IL-1β-induced proteome changes in human HaCaT keratinocytes

HaCaT keratinocytes in serum-free medium were stimulated with the pro-inflammatory cytokine IL-1β and compared with vehicle-treated cells. IL-1β signals through NF-κB and is a central driver of inflammation in the skin. In keratinocytes it induces antimicrobial and alarmin proteins.

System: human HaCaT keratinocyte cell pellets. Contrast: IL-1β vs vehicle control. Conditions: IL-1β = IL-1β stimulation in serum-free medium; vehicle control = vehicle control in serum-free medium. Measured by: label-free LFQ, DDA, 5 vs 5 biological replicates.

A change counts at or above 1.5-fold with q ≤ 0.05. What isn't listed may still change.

Of 3992 proteins tested, 86 were higher and 14 lower in “IL-1β” than in “vehicle control”.

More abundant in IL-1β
MX1 [P20591]: 1000x, 5/5 agree
MX2 [P20592]: 17x, 5/5 agree
FABP4 [P15090]: 11x, 5/5 agree
OAS2 [P29728]: 8.5x, 5/5 agree
CTSV [O60911]: 7.9x, 5/5 agree
SERPINB4 [P48594]: 6.2x, 5/5 agree
SP110 [Q9HB58]: 6x, 5/5 agree
ISG15 [P05161]: 5.8x, 5/5 agree
IFIT1 [P09914]: 5.8x, 5/5 agree
IFIT3 [O14879]: 5.4x, 5/5 agree
COL7A1 [Q02388]: 4.5x, 5/5 agree
OAS1 [P00973]: 4.3x, 5/5 agree
RNF213 [Q63HN8]: 4.2x, 5/5 agree
S100A8 [P05109]: 4x, 5/5 agree
TYMP [P19971]: 3.8x, 5/5 agree
SPRR2E/SPRR2A [P22531]: 3.8x, 5/5 agree
NFKB2 [Q00653]: 3.6x, 5/5 agree
SERPINB3 [P29508]: 3.6x, 5/5 agree
RIGI [O95786]: 3.5x, 5/5 agree
DDX60 [Q8IY21]: 3.3x, 5/5 agree
OAS3 [Q9Y6K5]: 3.3x, 5/5 agree
UBE2L6 [O14933]: 3.2x, 5/5 agree
SOD2 [P04179]: 3.2x, 5/5 agree
S100A9 [P06702]: 3.1x, 5/5 agree
PI3 [P19957]: 3x, 5/5 agree
STAT1 [P42224]: 3x, 5/5 agree
SYF2 [O95926]: 2.9x, 5/5 agree
TRIM22 [Q8IYM9]: 2.9x, 5/5 agree
H2AC7 [P20671]: 2.9x, 5/5 agree
B2M [P61769]: 2.9x, 5/5 agree
STARD5 [Q9NSY2]: 2.6x, 5/5 agree
AKR1C1 [Q04828]: 2.6x, 5/5 agree
PARP9 [Q8IXQ6]: 2.5x, 5/5 agree
HELZ2 [Q9BYK8]: 2.5x, 5/5 agree
TMED7 [Q9Y3B3]: 2.5x, 5/5 agree
IFI35 [P80217]: 2.3x, 5/5 agree
DTX3L [Q8TDB6]: 2.3x, 5/5 agree
TAPBP [O15533]: 2.3x, 5/5 agree
SAMHD1 [Q9Y3Z3]: 2.3x, 5/5 agree
SERPINB8 [P50452]: 2.2x, 5/5 agree
TAP2 [Q03519]: 2.2x, 5/5 agree
IRF9 [Q00978]: 2.1x, 5/5 agree
TAP1 [Q03518]: 2.1x, 5/5 agree
IFIT2 [P09913]: 2.1x, 5/5 agree
CRIP2 [P52943]: 2.1x, 5/5 agree
APOL2 [Q9BQE5]: 2.1x, 5/5 agree
RPL24 [P83731]: 2x, 5/5 agree
MAP2 [P11137]: 2x, 4/4 agree
HLA-A [P04439]: 2x, 5/5 agree
SP100 [P23497]: 1.9x, 5/5 agree
PML [P29590]: 1.9x, 5/5 agree
SFN [P31947]: 1.9x, 5/5 agree
FTH1 [P02794]: 1.9x, 5/5 agree
P4HA2 [O15460]: 1.8x, 5/5 agree
NMI [Q13287]: 1.8x, 5/5 agree
RPL27 [P61353]: 1.8x, 5/5 agree
RPL37A [P61513]: 1.8x, 5/5 agree
AIMP2 [Q13155]: 1.8x, 5/5 agree
TMSB10 [P63313]: 1.8x, 5/5 agree
AKR1C2 [P52895]: 1.8x, 5/5 agree
ITGB6 [P18564]: 1.7x, 5/5 agree
TXN [P10599]: 1.7x, 5/5 agree
RPL28 [P46779]: 1.7x, 5/5 agree
PRAG1 [Q86YV5]: 1.7x, 5/5 agree
IL1RN [P18510]: 1.7x, 5/5 agree
CALR [P27797]: 1.6x, 5/5 agree
LAMB3 [Q13751]: 1.6x, 5/5 agree
HLA-C [P10321]: 1.6x, 5/5 agree
ERAP1 [Q9NZ08]: 1.6x, 5/5 agree
ECM1 [Q16610]: 1.6x, 5/5 agree
NT5C3A [Q9H0P0]: 1.6x, 5/5 agree
ITGAV [P06756]: 1.6x, 5/5 agree
EIF2AK2 [P19525]: 1.6x, 5/5 agree
CD47 [Q08722]: 1.6x, 5/5 agree
ANKFY1 [Q9P2R3]: 1.6x, 5/5 agree
HOMER3 [Q9NSC5]: 1.5x, 5/5 agree
WARS1 [P23381]: 1.5x, 5/5 agree
ACOX1 [Q15067]: 1.5x, 5/5 agree
RPL36A [P83881]: 1.5x, 5/5 agree
BID [P55957]: 1.5x, 5/5 agree
SAMD9 [Q5K651]: 1.5x, 5/5 agree
RAB11B/RAB11A [Q15907]: 1.5x, 5/5 agree
SERPINB13 [Q9UIV8]: 1.5x, 5/5 agree
RPS16 [P62249]: 1.5x, 5/5 agree
KCTD12 [Q96CX2]: 1.5x, 5/5 agree

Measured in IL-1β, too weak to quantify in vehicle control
TUBB2A/TUBB2B [Q13885]: 5/5 replicates

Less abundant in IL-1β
HPGD [P15428]: 8.2x, 5/5 agree
RRP7A [Q9Y3A4]: 1.9x, 5/5 agree
ALPP [P05187]: 1.9x, 5/5 agree
ALDH6A1 [Q02252]: 1.8x, 5/5 agree
MRPL49 [Q13405]: 1.8x, 5/5 agree
GLTP [Q9NZD2]: 1.8x, 5/5 agree
MRPL48 [Q96GC5]: 1.6x, 5/5 agree
COQ9 [O75208]: 1.6x, 5/5 agree
ISYNA1 [Q9NPH2]: 1.6x, 5/5 agree
NDUFB11 [Q9NX14]: 1.6x, 5/5 agree
DBN1 [Q16643]: 1.6x, 5/5 agree
NNT [Q13423]: 1.6x, 5/5 agree
ACADSB [P45954]: 1.5x, 5/5 agree
DCTD [P32321]: 1.5x, 5/5 agree

Interferon-stimulated proteins lead the increases: MX1, MX2, OAS1-3, IFIT1/3, ISG15, STAT1 and RIG-I. This points to a secondary interferon loop. MX1 was not detected in controls, so its very large fold mainly reflects near-absence at baseline. Classic keratinocyte inflammatory proteins also rise (S100A8, S100A9, SERPINB3, SERPINB4, elafin, SPRR2 and SOD2), while the PGE2-inactivating enzyme HPGD falls about eight-fold. The replicates are separate cultures of a single cell line, so they derive from one donor.